# Plasmodium falciparum PF3D7_0623500 – Superoxide dismutase [Fe]

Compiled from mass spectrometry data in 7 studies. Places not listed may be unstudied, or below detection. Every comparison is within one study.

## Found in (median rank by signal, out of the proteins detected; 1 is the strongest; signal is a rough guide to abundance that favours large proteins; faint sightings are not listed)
stage V gametocytes; no. 660 of 2300 (1 study)
gametocytes; no. 870 of 3300 (2 studies, 630 to 1100)
cultured cells; no. 1100 of 3800 (2 studies, 1000 to 1100)
asexual blood stage (Plasmodium falciparum with Homo sapiens); no. 1400 of 5900 (1 study)
cultured cells (Plasmodium falciparum with Homo sapiens); no. 1300 of 2500 (1 study)

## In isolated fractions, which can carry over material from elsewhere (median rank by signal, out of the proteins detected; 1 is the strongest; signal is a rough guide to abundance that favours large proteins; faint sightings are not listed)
gametocytes, 45-60% sucrose fraction; no. 390 of 1700 (1 study)
gametocytes, 35-45% sucrose fraction; no. 460 of 1700 (1 study)

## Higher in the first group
GD1 knockout vs wild type, day 5 [Plasmodium falciparum gametocytes in cultured human red blood cells]: 1.6-fold (n=5)